**14-3-3 protein epsilon (YWHAE) in Macaca mulatta**

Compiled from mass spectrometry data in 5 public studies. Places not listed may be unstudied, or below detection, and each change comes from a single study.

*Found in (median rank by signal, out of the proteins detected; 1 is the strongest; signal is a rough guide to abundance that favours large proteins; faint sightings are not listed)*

- superior temporal gyrus	#55 of 6000 (1 study)
- supramarginal gyrus	#62 of 6200 (1 study)
- dorsolateral prefrontal cortex	#28 of 1100 (1 study)
- hypothalamus	#67 of 6100 (1 study)
- pituitary gland	#85 of 7200 (1 study)
- skin of back	#77 of 5300 (1 study)
- frontal pole	#91 of 6000 (1 study)
- hippocampus	#91 of 5800 (1 study)
- lung	#110 of 6200 (1 study)
- entorhinal cortex	#55 of 1300 (1 study)
- fallopian tube	#130 of 6400 (1 study)
- thyroid gland	#140 of 5000 (1 study)
- thymus	#170 of 6800 (1 study)
- primary visual cortex	#76 of 1200 (1 study)
- adrenal gland	#200 of 7100 (1 study)
- uterus	#160 of 4800 (1 study)
- liver	#170 of 4900 (1 study)
- duodenum	#200 of 5900 (1 study)
- stomach	#220 of 6600 (1 study)
- ileocecum	#200 of 5300 (1 study)
- spleen	#240 of 6400 (1 study)
- femoral vein	#180 of 3300 (1 study)
- ovary	#250 of 4400 (1 study)
- skeletal muscle	#180 of 2000 (1 study)
- heart	#230 of 3300 (1 study)
- cecum	#390 of 6500 (1 study)
- kidney	#460 of 5900 (1 study)
- facial skin	#360 of 3400 (1 study)
- pancreas	#540 of 5300 (1 study)
- carotid artery	#500 of 4500 (1 study)
- aortic arch	#530 of 4800 (1 study)
- femoral artery	#530 of 3500 (1 study)
- seminal plasma	#610 of 1600 (1 study)

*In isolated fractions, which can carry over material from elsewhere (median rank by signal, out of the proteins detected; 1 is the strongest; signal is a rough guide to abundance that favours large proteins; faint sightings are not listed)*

- lens nucleus, water-insoluble fraction	#72 of 270 (1 study)
- amniotic fluid, depleted of abundant proteins	#240 of 1300 (1 study)